== Daphnia magna APZ42_019065 Glyoxylate reductase 1 homolog ==

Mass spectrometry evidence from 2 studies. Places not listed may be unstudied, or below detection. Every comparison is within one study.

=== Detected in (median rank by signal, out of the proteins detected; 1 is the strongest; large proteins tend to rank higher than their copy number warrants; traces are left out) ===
gut; #1300 of 5000 (1 study)
whole organism; #1300 of 2300 (1 study)
whole body; #2000 of 4400 (1 study)